# At4g31570 – Nucleoporin in Arabidopsis thaliana

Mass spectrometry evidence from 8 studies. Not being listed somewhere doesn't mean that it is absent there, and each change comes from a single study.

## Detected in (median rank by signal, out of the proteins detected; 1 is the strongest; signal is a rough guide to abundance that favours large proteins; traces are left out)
seedling: no. 3200 of 5400 (4 studies, 1900 to 3900)
whole plant: no. 4100 of 8500 (2 studies, 3400 to 4800)

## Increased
nitrogen starvation vs control with nitrogen, in atg7 knockout [Arabidopsis thaliana plants]: quantified only in atg7 N starvation (n=4)

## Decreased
Cvi-0 vs Col-0, imbibed seeds, polysomal fraction [seeds of Arabidopsis thaliana accession Cvi-0 vs seeds of Arabidopsis thaliana accession Col-0]: 3.7-fold (n=3)
nitrogen starvation vs control with nitrogen [Arabidopsis thaliana Col-0 plants]: 1.7-fold (n=4)

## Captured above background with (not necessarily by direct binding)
CASP1-TurboID vs plasma membrane TurboID (SYP122) [streptavidin pull-downs from roots of Arabidopsis thaliana seedlings fed biotin]: 4.3-fold (n=3)